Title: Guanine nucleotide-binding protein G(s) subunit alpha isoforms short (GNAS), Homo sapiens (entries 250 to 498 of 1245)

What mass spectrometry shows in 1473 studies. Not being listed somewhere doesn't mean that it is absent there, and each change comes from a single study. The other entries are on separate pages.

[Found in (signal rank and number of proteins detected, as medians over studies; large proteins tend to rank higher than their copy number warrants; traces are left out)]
  right atrial appendage [rank 840 of 3900 (1 study)]
  CuFi-5 cells [rank 810 of 3700 (1 study)]
  colon organoids [rank 1200 of 7500 (1 study)]
  myoblasts (Homo sapiens with Zika virus) [rank 770 of 3300 (1 study)]
  endothelial colony forming cells [rank 1200 of 8300 (1 study)]
  A549-hACE2 cells (Homo sapiens with Severe acute respiratory syndrome coronavirus 2) [rank 1100 of 6700 (1 study)]
  ventricular zone [rank 680 of 2600 (1 study)]
  bone marrow stromal cells [rank 720 of 2800 (2 studies, 590 to 840)]
  CaOV3 cells [rank 960 of 5000 (1 study)]
  A549 cells (Homo sapiens with Human adenovirus C serotype 5) [rank 1000 of 5600 (1 study)]
  QH cells [rank 810 of 3500 (1 study)]
  sputum [rank 640 of 2200 (2 studies, 540 to 740)]
  thyroid gland [rank 860 of 4000 (3 studies, 160 to 1100)]
  glomerulus [rank 550 of 1700 (4 studies, 420 to 1000)]
  inner annulus fibrosus [rank 430 of 970 (1 study)]
  astrocytes (Homo sapiens with Severe acute respiratory syndrome coronavirus 2) [rank 1000 of 5600 (1 study)]
  olfactory neuroepithelial cells [rank 740 of 2900 (1 study)]
  PC-3 cells [rank 1100 of 5800 (10 studies, middle half 890 to 1200)]
  left atrium [rank 1000 of 5300 (1 study)]
  iPSC-derived podocytes [rank 810 of 3400 (1 study)]
  A549 cells (Homo sapiens with Influenza B virus) [rank 1000 of 5300 (1 study)]
  WI-38 cells [rank 700 of 2500 (1 study)]
  NIH:OVCAR-3 cells [rank 980 of 4900 (1 study)]
  myoblasts [rank 810 of 3400 (1 study)]
  Ishikawa cells [rank 1000 of 5400 (2 studies, 850 to 1200)]
  iPSC-derived astrocytes (Homo sapiens with JC polyomavirus) [rank 1200 of 7600 (1 study)]
  telencephalic organoids [rank 1100 of 5900 (1 study)]
  Caco-2 cells [rank 980 of 4900 (6 studies, 420 to 1300)]
  LP-1 cells [rank 1300 of 8100 (1 study)]
  breast [rank 910 of 4200 (4 studies, 610 to 980)]
  SCC61 cells [rank 810 of 3300 (1 study)]
  cholangiocytes [rank 1200 of 7500 (1 study)]
  HEK293 Flp-In cells [rank 1300 of 8400 (1 study)]
  hTERT-BJ-5ta fibroblasts [rank 680 of 2300 (1 study)]
  myotubes [rank 850 of 3700 (2 studies, 680 to 1000)]
  frontal lobe [rank 770 of 3000 (1 study)]
  HFFF-TERT fibroblasts (Homo sapiens with Vaccinia virus) [rank 1200 of 6900 (2 studies, 720 to 1600)]
  liver endothelial cells [rank 1300 of 8400 (1 study)]
  intestinal epithelial cell monolayers [rank 1000 of 5500 (1 study)]
  lens [rank 420 of 880 (2 studies, 280 to 560)]
  olfactory mucosa [rank 820 of 3300 (1 study)]
  SaOS-2 cells [rank 1200 of 7000 (1 study)]
  A1847 cells [rank 940 of 4400 (1 study)]
  A673 cells [rank 1100 of 6300 (1 study)]
  VCaP cells [rank 1200 of 7100 (1 study)]
  skull bone marrow [rank 940 of 4300 (1 study)]
  HFFF2 cells [rank 1200 of 6700 (1 study)]
  SKOV3-IP1 cells [rank 1100 of 6300 (1 study)]
  hippocampus [rank 920 of 4100 (4 studies, 520 to 1200)]
  astrocytes [rank 900 of 4000 (3 studies, 870 to 920)]
  placental villi [rank 820 of 3200 (1 study)]
  aortic endothelial cells [rank 1100 of 6100 (2 studies, 730 to 1500)]
  H4 cells [rank 1000 of 5100 (1 study)]
  BT-474 cells [rank 1100 of 5800 (4 studies, 680 to 1500)]
  CA1 region of hippocampus [rank 1100 of 5300 (1 study)]
  skin tumor [rank 1200 of 6500 (1 study)]
  MDA-MB-231 cells [rank 990 of 4700 (34 studies, middle half 890 to 1200)]
  C3A cells [rank 850 of 3400 (1 study)]
  iPSC-derived cardioids [rank 980 of 4600 (1 study)]
  CD8+ CAR-T cells [rank 1200 of 6400 (1 study)]
  cerebellar white matter [rank 430 of 890 (1 study)]
  ME-1 cells [rank 1100 of 5800 (1 study)]
  dermal microvascular endothelial cells [rank 1200 of 6700 (2 studies, 1000 to 1400)]
  HEK293 cells [rank 1100 of 6000 (47 studies, middle half 920 to 1500)]
  NB4 cells [rank 1100 of 6000 (1 study)]
  PEO1 cells [rank 1200 of 6300 (1 study)]
  epithelial cells [rank 780 of 2900 (1 study)]
  SK-N-SH cells (Homo sapiens with Japanese encephalitis virus) [rank 830 of 3200 (1 study)]
  pancreatic neuroendocrine neoplasm [rank 1200 of 7000 (1 study)]
  KM12L4a cells [rank 1100 of 5600 (1 study)]
  enteroids [rank 1200 of 6300 (1 study)]
  ovarian tumor [rank 1300 of 7300 (3 studies, 960 to 1500)]
  hepatic stellate cells [rank 1200 of 6400 (1 study)]
  N/TERT keratinocytes [rank 1000 of 4700 (1 study)]
  decidua [rank 640 of 1900 (1 study)]
  cardiac endothelial cells [rank 1400 of 8400 (1 study)]
  WM239A cells [rank 1300 of 7200 (1 study)]
  SK-N-SH cells (Homo sapiens with West Nile virus) [rank 840 of 3200 (1 study)]
  pericytes [rank 1200 of 6500 (1 study)]
  UPMM2 cells [rank 810 of 3000 (1 study)]
  QBI-293 cells [rank 1200 of 7000 (1 study)]
  NCI-H23 cells [rank 1200 of 6100 (2 studies, 610 to 1700)]
  liver metastasis [rank 1300 of 7000 (1 study)]
  HFF-1 cells (Homo sapiens with Human betaherpesvirus 5) [rank 1100 of 5100 (1 study)]
  placental villi (Homo sapiens with Zika virus) [rank 850 of 3200 (1 study)]
  MKL-1 cells (Homo sapiens with Merkel cell polyomavirus) [rank 940 of 3900 (1 study)]
  H226 cells [rank 840 of 3100 (1 study)]
  SK-N-BE(2) cells [rank 1200 of 6600 (2 studies, 580 to 1900)]
  SK-MEL-147 cells [rank 1400 of 8000 (1 study)]
  transplanted colon organoids [rank 1000 of 4700 (1 study)]
  NCI-H292 cells [rank 680 of 2000 (1 study)]
  OVCAR-8 cells [rank 980 of 4100 (2 studies, 640 to 1300)]
  PNT1A cells [rank 1100 of 5300 (1 study)]
  pancreatic stellate cells [rank 990 of 4200 (1 study)]
  hepatocyte-like cells [rank 880 of 3300 (1 study)]
  spinal cord [rank 440 of 820 (1 study)]
  RS4;11 cells [rank 1200 of 5800 (1 study)]
  HFF cells infected with parasites (Toxoplasma gondii with Homo sapiens) [rank 970 of 4000 (1 study)]
  HFFF-TERT fibroblasts [rank 1300 of 6900 (2 studies, 880 to 1700)]
  dorsal subventricular zone [rank 430 of 770 (1 study)]
  aortic smooth muscle cells [rank 1100 of 5300 (1 study)]
  OPM-2 cells [rank 1400 of 8100 (1 study)]
  UPMM3 cells [rank 880 of 3200 (1 study)]
  Ewing sarcoma xenograft tumors (Homo sapiens with Mus musculus) [rank 1200 of 5600 (1 study)]
  LS174T cells [rank 1100 of 4700 (2 studies, 840 to 1300)]
  coronary artery smooth muscle cells [rank 930 of 3600 (2 studies, 820 to 1000)]
  DKFZ-BT66 cells [rank 1200 of 5700 (1 study)]
  skin [rank 870 of 3200 (10 studies, middle half 490 to 1200)]
  SF188 cells [rank 820 of 2800 (1 study)]
  double-positive cells [rank 1200 of 5800 (1 study)]
  JJN-3 cells [rank 1400 of 8400 (1 study)]
  SK-OV-3 cells [rank 1000 of 4400 (4 studies, 690 to 1300)]
  H441 cells [rank 1400 of 7600 (3 studies, 920 to 1600)]
  lung [rank 840 of 2900 (8 studies, middle half 660 to 920)]
  choroid plexus organoids [rank 1200 of 6300 (1 study)]
  intermediate monocytes [rank 1000 of 4100 (1 study)]
  B-ALL cells [rank 670 of 1800 (1 study)]
  SK-MEL-28 cells [rank 1300 of 7000 (2 studies, 1300 to 1400)]
  kidney [rank 880 of 3100 (6 studies, 150 to 1800)]
  MEL202 R625G-DEG cells [rank 1400 of 7900 (1 study)]
  fibroblastic foci [rank 830 of 2700 (1 study)]
  SiHa cells (Homo sapiens with Human papillomavirus type 16) [rank 1000 of 3900 (1 study)]
  ML-2 cells [rank 1200 of 5800 (1 study)]
  patient-derived tumoroids [rank 1300 of 6600 (1 study)]
  OV231 cells [rank 1400 of 7200 (1 study)]
  neurons [rank 1200 of 5800 (1 study)]
  BEAS-2B cells [rank 1100 of 5100 (2 studies, 950 to 1300)]
  soleus muscle [rank 1200 of 5800 (1 study)]
  Huh7 cells (Homo sapiens with Dengue virus) [rank 690 of 1800 (1 study)]
  perirhinal cortex [rank 1100 of 4900 (1 study)]
  prostate cancer cells [rank 1400 of 7100 (3 studies, 700 to 1600)]
  JHOC-5 cells [rank 1300 of 6900 (2 studies, 1200 to 1500)]
  meninges [rank 850 of 2800 (2 studies, 810 to 890)]
  KMS-34 cells [rank 1100 of 4700 (1 study)]
  breast tumor [rank 1100 of 4400 (6 studies, 260 to 1600)]
  T-ALL cells [rank 1100 of 4800 (2 studies, 300 to 1900)]
  kidney cortex [rank 1100 of 4600 (2 studies, 950 to 1300)]
  retinal pigment epithelium [rank 1400 of 7100 (1 study)]
  SW620 cells [rank 1300 of 6500 (5 studies, 250 to 1600)]
  SeAx cells [rank 960 of 3500 (1 study)]
  AC16 cells [rank 1300 of 6500 (2 studies, 1200 to 1400)]
  CCRF-CEM cells [rank 980 of 3600 (1 study)]
  cardiac fibroblasts [rank 920 of 3200 (2 studies, 700 to 1100)]
  tubulointerstitium [rank 580 of 1300 (1 study)]
  hippocampal graft (Homo sapiens with Mus musculus) [rank 1400 of 7600 (1 study)]
  interventricular septum [rank 1200 of 5400 (1 study)]
  BxPC-3 cells [rank 950 of 3300 (3 studies, 940 to 1500)]
  Caco-2 cells (Homo sapiens with Severe acute respiratory syndrome coronavirus 2) [rank 1200 of 5100 (4 studies, 980 to 2000)]
  right atrium [rank 1200 of 5200 (2 studies, 1000 to 1400)]
  H1299 cells [rank 1400 of 7300 (3 studies, 1200 to 1800)]
  AML cells [rank 1300 of 5800 (4 studies, 900 to 1400)]
  HL-60 cells [rank 1200 of 5500 (4 studies, 860 to 1400)]
  Panc-1 cells [rank 1200 of 5600 (8 studies, middle half 1100 to 1700)]
  UPMD2 cells [rank 930 of 3200 (1 study)]
  LOUCY cells [rank 1000 of 3600 (1 study)]
  colon [rank 990 of 3500 (8 studies, middle half 880 to 1300)]
  LN-229 cells [rank 740 of 2000 (2 studies, 690 to 800)]
  keratinocytes [rank 1100 of 4100 (6 studies, 480 to 1600)]
  iPSC-derived skeletal muscle cells [rank 570 of 1200 (1 study)]
  teratoma [rank 980 of 3400 (1 study)]
  bile [rank 760 of 2000 (2 studies, 560 to 960)]
  RPMI-8226 cells [rank 1300 of 6200 (2 studies, 1200 to 1500)]
  Jurkat cells [rank 1300 of 6300 (16 studies, middle half 1000 to 1400)]
  brain microvascular endothelial cells [rank 1200 of 4900 (5 studies, 1100 to 1500)]
  SNU-387 cells [rank 1300 of 6300 (2 studies, 1300 to 1400)]
  HFE cells [rank 690 of 1700 (1 study)]
  293T cells (Homo sapiens with Severe acute respiratory syndrome coronavirus 2) [rank 1500 of 7600 (1 study)]
  NCI-H660 cells [rank 1700 of 9500 (1 study)]
  lung endothelial cells [rank 1600 of 8500 (1 study)]
  meningioma [rank 790 of 2100 (1 study)]
  neural progenitor cells [rank 1100 of 4000 (6 studies, 490 to 1600)]
  oral squamous cell carcinoma tissue [rank 700 of 1700 (1 study)]
  left ventricle myocardium [rank 890 of 2700 (2 studies, 720 to 1100)]
  MOLT-4 cells [rank 1300 of 5600 (2 studies, 1200 to 1300)]
  P12-ICHIKAWA cells [rank 990 of 3300 (1 study)]
  T47D cells [rank 1100 of 4300 (8 studies, middle half 930 to 1200)]
  lung tumor [rank 1200 of 4700 (5 studies, 890 to 1400)]
  peripheral blood AML blasts [rank 1300 of 5500 (1 study)]
  Huh7 cells (Homo sapiens with SARS coronavirus) [rank 1400 of 6500 (1 study)]
  92-1 cells [rank 940 of 2900 (1 study)]
  HEK293T cells [rank 1300 of 5300 (45 studies, middle half 950 to 1800)]
  endometrium [rank 1100 of 4000 (1 study)]
  CHLA-266 cells [rank 900 of 2700 (1 study)]
  chorionic villi [rank 670 of 1500 (1 study)]
  giant cell tumor of bone cells [rank 1500 of 7000 (1 study)]
  pelvis [rank 1300 of 5400 (1 study)]
  SW1990 cells [rank 1500 of 7000 (1 study)]
  NP/inner annulus fibrosus [rank 550 of 990 (1 study)]
  Huh1 cells [rank 1300 of 5900 (2 studies, 1100 to 1500)]
  HAP1 cells [rank 1500 of 7000 (10 studies, middle half 1200 to 1600)]
  brain endothelial cells [rank 1600 of 8500 (1 study)]
  LNCaP cells [rank 1300 of 6000 (7 studies, 440 to 2800)]
  jejunal enteroids [rank 1400 of 6700 (1 study)]
  NCI-H2030 cells [rank 1300 of 5600 (2 studies, 980 to 1600)]
  sperm [rank 1100 of 4000 (7 studies, 240 to 2200)]
  epidermal keratinocytes [rank 1000 of 3400 (2 studies, 630 to 1400)]
  bone marrow mesenchymal stem cells [rank 1100 of 4000 (3 studies, 370 to 1100)]
  U251 cells [rank 1300 of 5400 (3 studies, 780 to 1400)]
  pericytes (Homo sapiens with Human immunodeficiency virus 1 with Severe acute respiratory syndrome coronavirus 2) [rank 1400 of 6500 (1 study)]
  Flp-In 293 cells [rank 1500 of 7700 (1 study)]
  intrahepatic cholangiocarcinoma cell lines [rank 910 of 2700 (1 study)]
  kidney endothelial cells [rank 1600 of 8500 (1 study)]
  renal proximal tubular epithelial cells [rank 1500 of 7500 (1 study)]
  H1944 cells [rank 920 of 2700 (1 study)]
  VM-Cub-1 cells [rank 870 of 2400 (1 study)]
  liver sinusoidal endothelial cells [rank 1500 of 6800 (1 study)]
  amniotic fluid cells [rank 750 of 1800 (3 studies, 650 to 930)]
  NCI-H838 cells [rank 1000 of 3100 (1 study)]
  sural nerve [rank 550 of 920 (1 study)]
  1321N1 cells [rank 1900 of 11000 (1 study)]
  ovarian carcinoma [rank 1200 of 4400 (1 study)]
  LGG275 astrocytoma cells [rank 1300 of 5300 (1 study)]
  H4 neuroglioma cells [rank 1100 of 3500 (1 study)]
  BJ-5ta cells [rank 1500 of 6400 (1 study)]
  vertebra [rank 1400 of 5700 (1 study)]
  HFFF-TERT fibroblasts (Homo sapiens with Human betaherpesvirus 5) [rank 1500 of 7000 (2 studies, 1400 to 1600)]
  MKN cells [rank 860 of 2200 (1 study)]
  skin organoid epidermis [rank 1500 of 7100 (1 study)]
  kidney tubular epithelial cells [rank 1700 of 9200 (1 study)]
  gingival epithelial cells [rank 620 of 1100 (1 study)]
  renal proximal tubular epithelial cells (Homo sapiens with BK polyomavirus) [rank 1600 of 7500 (1 study)]
  HBEC3-KT cells [rank 1200 of 4600 (1 study)]
  nucleus pulposus [rank 530 of 830 (1 study)]
  colorectal cancer organoids [rank 1400 of 6200 (3 studies, 1100 to 1800)]
  bone marrow plasma cells [rank 1300 of 4900 (2 studies, 1200 to 1400)]
  iPSC-derived endothelial cells [rank 1500 of 6700 (1 study)]
  CD4+CCR6+ T cells [rank 1300 of 5000 (1 study)]
  intestine [rank 930 of 2600 (1 study)]
  jejunal mucosa [rank 1500 of 6400 (1 study)]
  PC-3 and PC-3M cells [rank 940 of 2600 (1 study)]
  U2OS cells [rank 1400 of 5400 (17 studies, middle half 930 to 1800)]
  HK-2 cells [rank 1300 of 4600 (2 studies, 640 to 1900)]
  lymphoblastoid cells [rank 1100 of 3600 (2 studies, 940 to 1300)]
  fibroblasts (Homo sapiens with human cytomegalovirus) [rank 1500 of 6600 (1 study)]
  A549-ACE2 cells (Homo sapiens with Severe acute respiratory syndrome-related coronavirus) [rank 1400 of 5700 (1 study)]
  HaCaT cells [rank 1300 of 4900 (6 studies, 1000 to 2200)]
  microglia [rank 1600 of 7200 (1 study)]
  AsPC-1 cells [rank 1200 of 4000 (3 studies, 950 to 1900)]
  HFF-1 cells [rank 1300 of 4700 (4 studies, 900 to 1400)]
  Hep3B2.1-7 cells [rank 1500 of 6600 (1 study)]
  iPSC-derived cardiomyocytes [rank 1300 of 4600 (8 studies, middle half 1100 to 1300)]
  SD-1 cells [rank 1400 of 5700 (1 study)]
  epithelium overlying fibroblastic foci [rank 950 of 2500 (1 study)]
  EA.hy926 cells [rank 1700 of 7900 (2 studies, 1600 to 1700)]
  iPSC-derived midbrain progenitor cells [rank 1500 of 6700 (1 study)]
  pancreatic duct-like organoids [rank 1400 of 5200 (2 studies, 1300 to 1500)]
  stratum corneum [rank 1100 of 3500 (1 study)]
  KGN cells [rank 1200 of 4100 (3 studies, 970 to 1300)]
  bone marrow stromal stem cells [rank 1200 of 3700 (1 study)]